# TG 26:0_18:1_18:2

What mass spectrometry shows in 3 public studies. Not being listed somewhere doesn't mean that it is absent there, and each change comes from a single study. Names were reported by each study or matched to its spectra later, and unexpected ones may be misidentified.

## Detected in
- white adipose tissue (Homo sapiens) — 1 study
- adrenal gland (Mus musculus) — 1 study
- kidney (Mus musculus) — 1 study
- liver (Mus musculus) — 1 study
- perigonadal white adipose tissue (Mus musculus) — 1 study